== Cxcl9 (C-X-C motif chemokine 9), Mus musculus ==

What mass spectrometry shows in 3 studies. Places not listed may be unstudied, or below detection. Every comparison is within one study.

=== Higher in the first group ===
primary hepatocytes isolated from mouse liver, cultured; Lrrc58 siRNA B vs scramble siRNA: 1.4x (n=5)
small extracellular vesicles secreted by mouse MIN6 beta cells; EVs from cytokine-treated cells vs EVs from untreated cells: quantified only in cytokine EVs (n=3)
MutuDC dendritic cell line from mouse; bafilomycin A1 vs mock: quantified only in BafA1 (n=3)